== Mus musculus Iqsec2, IQ motif and SEC7 domain-containing protein 2 ==

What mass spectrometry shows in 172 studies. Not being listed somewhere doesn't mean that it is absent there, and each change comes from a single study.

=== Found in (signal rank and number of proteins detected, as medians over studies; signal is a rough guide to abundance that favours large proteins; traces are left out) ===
  medial prefrontal cortex — no. 460 of 2400 (1 study)
  prefrontal cortex — no. 770 of 5600 (4 studies, 650 to 1100)
  cerebral cortex — no. 830 of 5000 (13 studies, middle half 590 to 1500)
  hippocampus — no. 870 of 4400 (37 studies, middle half 710 to 1300)
  hippocampal graft (Homo sapiens with Mus musculus) — no. 1200 of 7600 (1 study)
  frontal cortex — no. 1100 of 5400 (2 studies, 850 to 1300)
  dentate gyrus — no. 910 of 3800 (2 studies, 710 to 1100)
  striatum — no. 1200 of 6100 (6 studies, 540 to 1600)
  olfactory bulb — no. 1100 of 5200 (2 studies, 1100 to 1200)
  brain — no. 1300 of 5100 (37 studies, middle half 900 to 1600)
  thalamus — no. 1800 of 8800 (1 study)
  hippocampal slice culture — no. 800 of 1700 (1 study)
  cerebellum — no. 1700 of 6000 (7 studies, 740 to 2600)
  cortex — no. 1400 of 4200 (1 study)
  cortical neurons — no. 2000 of 6600 (2 studies, 1700 to 2200)
  colon — no. 2400 of 9400 (2 studies, 110 to 4600)
  kidney glomerulus — no. 2300 of 8800 (1 study)
  hippocampal neurons — no. 2600 of 8000 (1 study)
  kidney — no. 2400 of 6600 (6 studies, 2100 to 5300)
  motor cortex — no. 1400 of 2100 (1 study)
  nucleus accumbens — no. 2600 of 5400 (1 study)
  bone marrow-derived macrophages — no. 2900 of 6500 (3 studies, 2900 to 3700)
  hypothalamus — no. 2900 of 6200 (4 studies, 790 to 4200)
  thoracic aorta — no. 3400 of 7900 (1 study)
  glomeruli — no. 3800 of 9700 (1 study)
  hippocampal CA pyramidal cell layer — no. 2400 of 3800 (1 study)
  dentate gyrus granule cell layer — no. 2500 of 3700 (1 study)
  CD8+ T cells — no. 3800 of 7700 (2 studies, 2700 to 4800)
  microglia — no. 3800 of 6700 (4 studies, 1700 to 5000)
  kidney tubules — no. 3800 of 6600 (1 study)
  lung — no. 4600 of 9100 (3 studies, 4000 to 4700)
  primary neurons — no. 4700 of 9200 (1 study)
  IMG microglial cells — no. 4600 of 8100 (1 study)
  liver sinusoidal endothelial cells — no. 4200 of 6500 (1 study)
  intestinal epithelial cells — no. 4700 of 7300 (1 study)
  spinal cord macrophages — no. 5000 of 8400 (1 study)
  embryonic fibroblasts — no. 5500 of 9000 (1 study)
  retina — no. 5000 of 7300 (1 study)
  gonadal white adipocytes — no. 5200 of 7600 (1 study)

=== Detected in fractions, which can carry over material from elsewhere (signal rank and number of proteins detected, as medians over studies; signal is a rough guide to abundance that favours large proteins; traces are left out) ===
  brain, membranes — no. 220 of 3900 (3 studies, 220 to 920)
  brain, synaptoneurosomes — no. 260 of 4300 (1 study)
  forebrain, integral membranes — no. 180 of 1900 (1 study)
  prefrontal cortex, synaptic membranes — no. 250 of 3100 (1 study)
  hippocampus, FACS-sorted mossy fiber synaptosomes — no. 270 of 2400 (1 study)
  hippocampus, synaptic membranes — no. 300 of 2900 (1 study)
  cerebral cortex, synaptoneurosomes — no. 410 of 5500 (2 studies, 270 to 550)
  cerebral cortex, synaptic membranes — no. 210 of 1100 (1 study)
  cerebral cortex, synaptic fraction — no. 270 of 1700 (1 study)
  hippocampus, autophagic vesicles — no. 340 of 1800 (1 study)
  striatum, synaptosomes — no. 760 of 7800 (1 study)
  cerebral cortex, synaptosomes — no. 810 of 6400 (2 studies, 470 to 1100)
  hippocampus, synaptosomes — no. 720 of 4900 (4 studies, 430 to 1000)
  striatum, synaptic membranes — no. 550 of 2700 (2 studies, 400 to 690)
  brain, synaptic vesicles — no. 620 of 3100 (1 study)
  brain, mitochondria — no. 780 of 3100 (1 study)
  synaptosomes — no. 870 of 3000 (1 study)
  cerebral cortex, cytosol — no. 2200 of 8200 (1 study)
  hippocampus, cytosol — no. 2300 of 7800 (1 study)

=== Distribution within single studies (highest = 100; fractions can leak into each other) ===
  brain 100, kidney 30, liver 26
  brain 100, kidney 26, liver 25
  brain 100, bone marrow 26, spleen 22, kidney 22, down to gonadal adipose tissue 12
  hippocampus 100, frontal cortex 98, olfactory bulb 70, cerebellum 46, down to tectum 26

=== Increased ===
  membrane fraction of bone marrow cells from INR leukemic mice co-cultured with bone marrow endothelial cells; Compound 27 Elovl1 inhibitor (7 days) vs vehicle: 2.1× (n=3)
  brain of C57BL/6J mice; 4 weeks vs 1 week of age: 2.8× (n=9)
  macrophages differentiated in culture from mouse Hoxb8 progenitors with M-CSF; LPS (100 ng/ml, 24 h) vs untrained: 1.6× (n=4)
  macrophages differentiated in culture from mouse Hoxb8 progenitors with M-CSF; poly(I:C) (10 µg/ml, 24 h) vs untrained: 1.8× (n=4)

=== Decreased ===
  kidney of male mice; ischemia-reperfusion injury vs sham, both on control diet: 1.8× (n=3)

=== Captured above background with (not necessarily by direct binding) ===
  pull-downs with anti-gephyrin or control binders from cortex and hippocampus lysates of adult C57BL/6J mice vs pull-downs with control IgG from cortex and hippocampus lysates of adult C57BL/6J mice; anti-gephyrin antibody 3B11 pull-down vs control IgG pull-down: quantified only in 3B11 antibody (n=3, technical repeats)
  pull-downs with anti-gephyrin or control binders from cortex and hippocampus lysates of adult C57BL/6J mice; anti-gephyrin DARPin-hFc 27F3 pull-down vs control DARPin E3_5-hFc pull-down: quantified only in DARPin 27F3 (n=3, technical repeats)
  pull-downs with anti-gephyrin or control binders from cortex and hippocampus lysates of adult C57BL/6J mice; anti-gephyrin DARPin-hFc 27G2 pull-down vs control DARPin E3_5-hFc pull-down: quantified only in DARPin 27G2 (n=3, technical repeats)
  streptavidin pull-downs of biotinylated proteins from mouse cortical neurons; PSD95 turboID vs cytosolic turboID: 8.9× (n=2)
  streptavidin pull-downs of biotinylated proteins from mouse cortical neurons; Homer1 turboID vs cytosolic turboID: 2.6× (n=2)
  streptavidin pull-downs of biotinylated proteins from mouse cortical neurons; PSD95 turboID vs no turboID: 11× (n=2)
  BioID streptavidin pull-downs from cultured mouse cortical neurons; PSD95 BioID pull-down vs luciferase BioID control: 2.3× (n=3)
  biotinylated proteins captured from hippocampal CA1 pyramidal neurons of mice; PSD95 intrabody-TurboID vs control TurboID, wild-type mice, 1 month: 11× (n=4)
  biotinylated proteins captured from hippocampal CA1 pyramidal neurons of mice; PSD95 intrabody-TurboID vs control TurboID, AppNL-G-F mice, 1 month: 5.9× (n=4)
  biotinylated proteins captured from hippocampal CA1 pyramidal neurons of mice; PSD95 intrabody-TurboID vs control TurboID, wild-type mice, 6 months: 7.3× (n=4)
  biotinylated proteins captured from hippocampal CA1 pyramidal neurons of mice; PSD95 intrabody-TurboID vs control TurboID, AppNL-G-F mice, 6 months: 7.1× (n=4); this study has 4 more such comparisons
  anti-FLAG pull-downs from hippocampus of P150 mice; PSD95-FLAG pull-down vs no-FLAG control: 870× (n=3)
  streptavidin pull-downs from somatosensory cortex of Tlx3-Cre mice (layer 5 IT neurons); PSD-targeted TurboID vs no TurboID: 24× (n=2)
  streptavidin pull-downs from somatosensory cortex of Tlx3-Cre mice (layer 5 IT neurons); PSD-targeted TurboID vs cytoplasmic TurboID: 10× (n=3)
  streptavidin pull-downs from somatosensory cortex of Sim1-Cre mice (layer 5 PT neurons); PSD-targeted TurboID vs no TurboID: 14× (n=2)
  streptavidin pull-downs from somatosensory cortex of Sim1-Cre mice (layer 5 PT neurons); PSD-targeted TurboID vs cytoplasmic TurboID: 7.2× (n=3)

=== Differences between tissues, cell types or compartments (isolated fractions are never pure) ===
  Mus musculus synaptic membranes; cerebellum vs hippocampus, males: 3.6× lower (n=4)
  Mus musculus; cerebellum vs frontal cortex: 2.2× lower (n=8)
  Mus musculus; kidney vs brain: 3.3× lower (n=2)
  Mus musculus; kidney vs brain: 3.9× lower (n=2)
  Mus musculus; liver vs brain: 3.9× lower (n=2)
  Mus musculus; liver vs brain: 4.1× lower (n=2)

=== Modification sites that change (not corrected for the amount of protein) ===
  S1113 phosphorylation (Q5DU25): cultured hippocampal neurons from mouse embryos (DIV21); high KCl (56 mM, 5 min) vs low KCl (5.6 mM, 5 min): 1.6× higher (n=4)
  S1113 phosphorylation (Q5DU25): hippocampus of adult male C57BL/6N mice; pilocarpine-induced status epilepticus vs mock treatment, both 4 h after, diazepam given to both: 1.7× higher (n=4)
  S1114 phosphorylation (Q5DU25): cultured hippocampal neurons from mouse embryos (DIV21); high KCl (56 mM, 5 min) vs low KCl (5.6 mM, 5 min): 1.6× higher (n=4)
  S1114 phosphorylation (Q5DU25): hippocampus of adult male C57BL/6N mice; pilocarpine-induced status epilepticus vs mock treatment, both 4 h after, diazepam given to both: 1.4× higher (n=4)
  S1133 phosphorylation (Q5DU25): brain (anterior left hemisphere) of mice; P301S (PS19) tauopathy model vs wild type: 2× higher (n=4)
  S1148 phosphorylation (Q5DU25): cortex of 4-6 week-old mice; TrkC D240A;D242A knock-in vs wild type: 1.5× lower (n=4)
  S1148 and/or S1151 phosphorylation (Q5DU25): brain (anterior left hemisphere) of mice; P301S (PS19) tauopathy model vs wild type: 1.6× higher (n=4)
  S1148+S1151 phosphorylation (Q5DU25): cortex of 4-6 week-old mice; TrkC D240A;D242A knock-in vs wild type: 1.6× lower (n=4)
  S1151 phosphorylation (Q5DU25): cortex of 4-6 week-old mice; TrkC D240A;D242A knock-in vs wild type: 1.3× lower (n=4)
  S1201 phosphorylation (Q5DU25): cultured hippocampal neurons from mouse embryos (DIV21); high KCl (56 mM, 5 min) vs low KCl (5.6 mM, 5 min): 2.2× lower (n=4)
  S214+S224 phosphorylation (Q5DU25): cortex of 4-6 week-old mice; TrkC D240A;D242A knock-in vs wild type: 1.8× lower (n=4)
  S312+S316 phosphorylation (Q5DU25): cortex of 4-6 week-old mice; TrkC D240A;D242A knock-in vs wild type: 1.5× higher (n=4)
  S334 phosphorylation (Q5DU25): cortex of 4-6 week-old mice; TrkC D240A;D242A knock-in vs wild type: 1.5× higher (n=4)
  S363 phosphorylation (Q5DU25): cultured hippocampal neurons from mouse embryos (DIV21); high KCl (56 mM, 5 min) vs low KCl (5.6 mM, 5 min): 1.6× higher (n=4)
  S383 phosphorylation (Q5DU25): mouse NMuMG mammary epithelial cells stably expressing the indicated construct; Fgfr2 lacking exon 18 overexpression vs GFP: quantified only in Fgfr2-dE18 (n=4)
  S464 phosphorylation (Q5DU25): ULK1/ULK2 double knockout mouse embryonic fibroblasts; human ULK1 re-expression vs vector control, both starved in HBSS: 2.6× higher (n=5)
  S491 phosphorylation (Q5DU25): cortex of 4-6 week-old mice; TrkC D240A;D242A knock-in vs wild type: 1.4× lower (n=4)
  S617 phosphorylation (Q5DU25): cortex of 4-6 week-old mice; TrkC D240A;D242A knock-in vs wild type: 1.4× lower (n=4)
  S617 phosphorylation (Q5DU25): cultured hippocampal neurons from mouse embryos (DIV21); high KCl (56 mM, 5 min) vs low KCl (5.6 mM, 5 min): 2.1× lower (n=4)
  S731 phosphorylation (Q5DU25): quiescent primary lung fibroblasts from mice, grown to confluence in culture; 32 °C vs 37 °C, both in 350 mOsm/l medium: 1.4× higher (n=2)
  S734 phosphorylation (Q5DU25): hippocampus of adult male C57BL/6N mice; pilocarpine-induced status epilepticus vs mock treatment, both 4 h after, diazepam given to both: 1.5× lower (n=4)
  S734 phosphorylation (Q5DU25): striatum of mice; low dose SKF vs vehicle: 7.2× higher (n=4)
  T1118 phosphorylation (Q5DU25): cortex of 4-6 week-old mice; TrkC D240A;D242A knock-in vs wild type: 1.5× lower (n=4)
  Y313 phosphorylation (Q5DU25): hippocampus of adult male C57BL/6N mice; pilocarpine-induced status epilepticus vs mock treatment, both 4 h after, diazepam given to both: 1.6× higher (n=4)
  Y89 phosphorylation (Q5DU25): cultured hippocampal neurons from mouse embryos (DIV21); high KCl (56 mM, 5 min) vs low KCl (5.6 mM, 5 min): 1.5× lower (n=4)